Drosophila melanogaster stwl LD17962p [Q9VUE5]

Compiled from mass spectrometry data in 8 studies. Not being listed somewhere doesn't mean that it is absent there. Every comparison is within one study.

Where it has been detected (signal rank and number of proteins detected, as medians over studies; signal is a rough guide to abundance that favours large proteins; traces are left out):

- testis  no. 3700 of 5700 (1 study)

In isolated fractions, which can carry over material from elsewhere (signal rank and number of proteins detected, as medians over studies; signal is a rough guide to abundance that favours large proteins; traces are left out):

- embryo, nuclear matrix  no. 110 of 1300 (1 study)
- embryo, nucleus  no. 780 of 3600 (1 study)
- Kc167 cells, nucleus  no. 840 of 3600 (1 study)

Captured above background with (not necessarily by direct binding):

- meta-loop anchor L34_A39 DNA vs control DNA pull-down — DNA pull-downs of in vitro assembled chromatin from Drosophila melanogaster embryo extract incubated with adult head nuclear extract — 3.4-fold (n=3)
- meta-loop anchor L34_A42 DNA vs control DNA pull-down — DNA pull-downs of in vitro assembled chromatin from Drosophila melanogaster embryo extract incubated with adult head nuclear extract — 4.8-fold (n=3)
- meta-loop anchor L24_A28 DNA vs control DNA pull-down — DNA pull-downs of in vitro assembled chromatin from Drosophila melanogaster embryo extract incubated with adult head nuclear extract — 3.8-fold (n=3)
- meta-loop anchor L24_A32 DNA vs control DNA pull-down — DNA pull-downs of in vitro assembled chromatin from Drosophila melanogaster embryo extract incubated with adult head nuclear extract — 5.3-fold (n=3)
- Stwl antibody pull-down vs rabbit IgG control pull-down — anti-Stwl immunoprecipitates from Drosophila Kc167 cells — quantified only in Stwl IP (n=3)
- hangover-FLAG anti-FLAG IP vs untagged control anti-FLAG IP — nuclear extracts of Drosophila S2 cells — 19-fold (n=3)
- hangover-GFP anti-GFP IP vs untagged control anti-GFP IP — nuclear extracts of Drosophila S2 cells — 21-fold (n=3)

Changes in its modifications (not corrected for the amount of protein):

- K983 SUMOylation (diGly remnant on lysine) (M9PI58): 6xHis-SUMO-TR pull-down vs wild-type control pull-down — ovaries of adult Drosophila melanogaster, Ni-affinity purified and K-GG enriched — quantified only in His-SUMO (n=3)